== VIT_18s0001g06370 Thylakoid lumenal 29 kDa protein, chloroplastic in Vitis vinifera ==

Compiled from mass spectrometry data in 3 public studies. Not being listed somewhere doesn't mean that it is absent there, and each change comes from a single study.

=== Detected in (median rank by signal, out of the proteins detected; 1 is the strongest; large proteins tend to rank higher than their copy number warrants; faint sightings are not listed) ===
• leaf [#66 of 2900 (1 study)]
• leaf (Vitis vinifera with Grapevine red blotch virus) [#69 of 3000 (1 study)]
• young leaf [#70 of 2400 (1 study)]
• young leaf (Vitis vinifera with Grapevine red blotch virus) [#71 of 2400 (1 study)]
• leaf petiole [#150 of 3900 (1 study)]
• leaf petiole (Vitis vinifera with Grapevine red blotch virus) [#210 of 4000 (1 study)]
• berry skin [#620 of 1000 (1 study)]
• berry mesocarp [#890 of 1400 (1 study)]

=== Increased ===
• berry mesocarp of Niagara Rosada grapevine; post-veraison vs pre-veraison: 1.9× (n=3)